## Elfn2 (Protein phosphatase 1 regulatory subunit 29), Mus musculus [Q68FM6]

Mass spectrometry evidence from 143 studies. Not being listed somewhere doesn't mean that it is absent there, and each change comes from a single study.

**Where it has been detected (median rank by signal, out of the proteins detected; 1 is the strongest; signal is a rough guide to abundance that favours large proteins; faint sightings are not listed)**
• hippocampal CA pyramidal cell layer | rank 240 of 3800 (1 study)
• dentate gyrus granule cell layer | rank 260 of 3700 (1 study)
• dentate gyrus | rank 900 of 3800 (2 studies, 780 to 1000)
• frontal cortex | rank 1500 of 5400 (2 studies, 1100 to 1900)
• olfactory bulb | rank 1700 of 5200 (2 studies, 1400 to 1900)
• hypothalamus | rank 1800 of 6300 (5 studies, 970 to 2400)
• cerebrospinal fluid | rank 1100 of 2200 (3 studies, 890 to 1800)
• striatum | rank 1700 of 5400 (8 studies, middle half 1400 to 2500)
• prefrontal cortex | rank 1800 of 5600 (4 studies, 1100 to 2700)
• hippocampus | rank 1700 of 4500 (35 studies, middle half 1400 to 2100)
• spinal cord | rank 1900 of 5300 (2 studies, 660 to 3200)
• medial prefrontal cortex | rank 1400 of 2400 (1 study)
• cerebral cortex | rank 2200 of 5600 (12 studies, middle half 1800 to 2500)
• thalamus | rank 2700 of 8800 (1 study)
• hippocampal neurons | rank 2500 of 7300 (2 studies, 2200 to 2800)
• retina | rank 2400 of 6100 (5 studies, 1300 to 2900)
• brain | rank 2300 of 5800 (35 studies, middle half 2000 to 2600)
• nucleus accumbens | rank 2500 of 5400 (1 study)
• cultured hippocampal neurons | rank 2300 of 4400 (1 study)
• cortex | rank 2600 of 5400 (2 studies, 2200 to 3000)
• neural retina | rank 3100 of 6200 (2 studies, 3100 to 3200)
• cortical neurons | rank 3400 of 6900 (3 studies, 3000 to 3700)
• midbrain | rank 3000 of 5100 (1 study)
• cerebellum | rank 3600 of 6600 (3 studies, 3200 to 4400)
• liver | rank 4100 of 8100 (2 studies, 3700 to 4600)
• kidney | rank 4900 of 11000 (1 study)
• hippocampal graft (Homo sapiens with Mus musculus) | rank 4600 of 7600 (1 study)
• primary neurons | rank 5100 of 9200 (1 study)

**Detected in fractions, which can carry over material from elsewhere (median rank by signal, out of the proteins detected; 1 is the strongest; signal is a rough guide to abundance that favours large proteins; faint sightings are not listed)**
• cerebral cortex, synaptoneurosomes | rank 840 of 8600 (1 study)
• brain, synaptoneurosomes | rank 640 of 4300 (1 study)
• forebrain, integral membranes | rank 560 of 1900 (1 study)
• hippocampus, synaptosomes | rank 940 of 4800 (5 studies, 800 to 1900)
• brain, membranes | rank 910 of 4300 (2 studies, 860 to 960)
• hippocampus, FACS-sorted mossy fiber synaptosomes | rank 690 of 2400 (1 study)
• cerebral cortex, synaptosomes | rank 1000 of 4800 (1 study)
• hippocampus, P2 membrane fraction | rank 840 of 2900 (1 study)

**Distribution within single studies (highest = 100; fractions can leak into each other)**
• brain 100, liver 19, kidney 16
• hippocampus 100, cerebral cortex 77, cerebellum 34
• brain 100, liver 33, kidney 30
• brain 100
• hippocampus 100, frontal cortex 78, septum 67, tectum 53, down to cerebellum 10

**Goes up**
• pexidartinib (PLX3397) microglia depletion vs untreated control — cerebrospinal fluid of 3-month-old C57BL/6J mice — 1.9-fold (n=9)
• tirapazamine-resistant subline (kept in 5 µM tirapazamine) vs parental line — mouse MH22a hepatoma cells — 2.1-fold (n=3)

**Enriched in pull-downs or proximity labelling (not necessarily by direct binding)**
• TH-Cre;Rosa26-TurboID biotinylated-protein pull-down vs wild-type without TurboID — streptavidin pull-downs from brainstem of adult mice — 2.5-fold (n=3)
• light irradiation (100 mA) vs no light — biotin-labeled proteins enriched from mouse cerebellum after in vivo photo-proximity labeling with GRID2 nanobody Nb381-DBF and labeling reagent 2 — quantified only in light 100 mA (n=2)
• light irradiation (50 mA) vs 0 mA — biotin-labeled proteins enriched from mouse cerebellum after in vivo photo-proximity labeling with GRID2 nanobody Nb381-DBF and labeling reagent 2 — quantified only in light 50 mA (n=2)
• light irradiation (100 mA) vs no light — biotin-labeled proteins enriched from mouse cerebellum after in vivo photo-proximity labeling with GRID2 nanobody Nb381-DBF and labeling reagent 3 (Hyd-PEG4-dBt) — 16-fold (n=2)
• light irradiation (50 mA) vs no light — biotin-labeled proteins enriched from mouse cerebellum after in vivo photo-proximity labeling with GRID2 nanobody Nb381-DBF and labeling reagent 3 (Hyd-PEG4-dBt) — 9.1-fold (n=2)
• Nb381-DBF (GRID2-targeted) vs MBF-COOH photosensitizer — biotin-labeled proteins enriched from mouse cerebellum after in vivo photo-proximity labeling with labeling reagent 2 — quantified only in Nb381-DBF (n=2)
• PSD95 turboID vs cytosolic turboID — streptavidin pull-downs of biotinylated proteins from mouse cortical neurons — 5.2-fold (n=2)
• PSD95 turboID vs no turboID — streptavidin pull-downs of biotinylated proteins from mouse cortical neurons — 17-fold (n=2)
• PSD95 BioID pull-down vs luciferase BioID control — BioID streptavidin pull-downs from cultured mouse cortical neurons — 2.3-fold (n=3)
• PSD95 intrabody-TurboID vs control TurboID, wild-type mice, 1 month — biotinylated proteins captured from hippocampal CA1 pyramidal neurons of mice — 4.3-fold (n=4)
• PSD95 intrabody-TurboID vs control TurboID, AppNL-G-F mice, 1 month — biotinylated proteins captured from hippocampal CA1 pyramidal neurons of mice — 4-fold (n=4)
• PSD95 intrabody-TurboID vs control TurboID, wild-type mice, 6 months — biotinylated proteins captured from hippocampal CA1 pyramidal neurons of mice — 5.2-fold (n=4)
• PSD95 intrabody-TurboID vs control TurboID, AppNL-G-F mice, 6 months — biotinylated proteins captured from hippocampal CA1 pyramidal neurons of mice — 4.6-fold (n=4); this study has 3 more such comparisons
• anti-IgLON5 antibody-induced IgLON5 cluster proximity labeling vs control IgG labeling — primary hippocampal neurons from wild-type neonatal mice cultured to DIV12, biotinylated by antibody-guided proximity labeling — 3.6-fold (n=4)
• PSD-targeted TurboID vs no TurboID — streptavidin pull-downs from somatosensory cortex of Tlx3-Cre mice (layer 5 IT neurons) — quantified only in Tlx3 PSD (n=2)
• PSD-targeted TurboID vs cytoplasmic TurboID — streptavidin pull-downs from somatosensory cortex of Tlx3-Cre mice (layer 5 IT neurons) — 6.8-fold (n=3)
• PSD-targeted TurboID vs no TurboID — streptavidin pull-downs from somatosensory cortex of Sim1-Cre mice (layer 5 PT neurons) — 65-fold (n=2)
• PSD-targeted TurboID vs cytoplasmic TurboID — streptavidin pull-downs from somatosensory cortex of Sim1-Cre mice (layer 5 PT neurons) — 5.1-fold (n=3)
• APEX2 labeling vs APEX2-negative control — streptavidin pull-downs from ventral midbrain of adult mice with APEX2 expressed in dopaminergic neurons — quantified only in VM APEX2 (n=4)

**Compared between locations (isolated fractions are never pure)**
• brain capillary fraction vs whole brain lysate — Mus musculus — quantified only in whole brain (n=4)
• cerebellum vs hippocampus, males — Mus musculus synaptic membranes — 14-fold lower (n=4)
• cerebellum vs frontal cortex — Mus musculus — 7.6-fold lower (n=8)
• dorsal spinal cord vs dorsal root ganglia — Mus musculus — quantified only in Spinal cord (n=6)
• kidney vs brain — Mus musculus — 6.2-fold lower (n=2)
• kidney vs brain — Mus musculus — 3.4-fold lower (n=2)
• liver vs brain — Mus musculus — 5.3-fold lower (n=2)
• liver vs brain — Mus musculus — 3-fold lower (n=2)

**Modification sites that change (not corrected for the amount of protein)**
• S451 phosphorylation (Q68FM6): pilocarpine-induced status epilepticus vs mock treatment, both 24 h after, diazepam given to both — hippocampus of adult male C57BL/6N mice — 1.4-fold higher (n=4)
• S472 phosphorylation (Q68FM6): pilocarpine-induced status epilepticus vs mock treatment, both 4 h after, diazepam given to both — hippocampus of adult male C57BL/6N mice — 1.4-fold lower (n=4)
• S530 phosphorylation (Q68FM6): high KCl (56 mM, 5 min) vs low KCl (5.6 mM, 5 min) — cultured hippocampal neurons from mouse embryos (DIV21) — 2.5-fold lower (n=4)
• S530 phosphorylation (Q68FM6): pilocarpine-induced status epilepticus vs mock treatment, both 4 h after, diazepam given to both — hippocampus of adult male C57BL/6N mice — 1.4-fold lower (n=4)
• S622 phosphorylation (Q68FM6): P301S (PS19) tauopathy model vs wild type — brain (anterior left hemisphere) of mice — 1.7-fold higher (n=4)
• S622 phosphorylation (Q68FM6): high KCl (56 mM, 5 min) vs low KCl (5.6 mM, 5 min) — cultured hippocampal neurons from mouse embryos (DIV21) — 1.6-fold lower (n=4)
• S639 phosphorylation (Q68FM6): TrkC D240A;D242A knock-in vs wild type — cortex of 4-6 week-old mice — 1.4-fold higher (n=4)
• S639 phosphorylation (Q68FM6): high KCl (56 mM, 5 min) vs low KCl (5.6 mM, 5 min) — cultured hippocampal neurons from mouse embryos (DIV21) — 1.9-fold lower (n=4)
• S639 phosphorylation (Q68FM6): TrkC D240A;D242A knock-in vs wild type — hippocampus of 4-week-old mice — 1.3-fold higher (n=4)
• S647+T655 phosphorylation (Q68FM6): TrkC D240A;D242A knock-in vs wild type — cortex of 4-6 week-old mice — 1.3-fold higher (n=4)
• S671 phosphorylation (Q68FM6): pilocarpine-induced status epilepticus vs mock treatment, both 4 h after, diazepam given to both — hippocampus of adult male C57BL/6N mice — 1.6-fold lower (n=4)
• S671 phosphorylation (Q68FM6): pilocarpine-induced status epilepticus vs mock treatment, both 24 h after, diazepam given to both — hippocampus of adult male C57BL/6N mice — 1.4-fold lower (n=4)
• S750 phosphorylation (Q68FM6): high KCl (56 mM, 5 min) vs low KCl (5.6 mM, 5 min) — cultured hippocampal neurons from mouse embryos (DIV21) — 1.8-fold lower (n=4)
• S761 phosphorylation (Q68FM6): TrkC D240A;D242A knock-in vs wild type — cortex of 4-6 week-old mice — 1.7-fold lower (n=4)
• T493 phosphorylation (Q68FM6): high KCl (56 mM, 5 min) vs low KCl (5.6 mM, 5 min) — cultured hippocampal neurons from mouse embryos (DIV21) — 2.9-fold lower (n=4)
• T493 phosphorylation (Q68FM6): TrkC D240A;D242A knock-in vs wild type — hippocampus of 4-week-old mice — 1.7-fold higher (n=4)
• T493 phosphorylation (Q68FM6): pilocarpine-induced status epilepticus vs mock treatment, both 4 h after, diazepam given to both — hippocampus of adult male C57BL/6N mice — 1.5-fold lower (n=4)
• T655 phosphorylation (Q68FM6): high KCl (56 mM, 5 min) vs low KCl (5.6 mM, 5 min) — cultured hippocampal neurons from mouse embryos (DIV21) — 2-fold lower (n=4)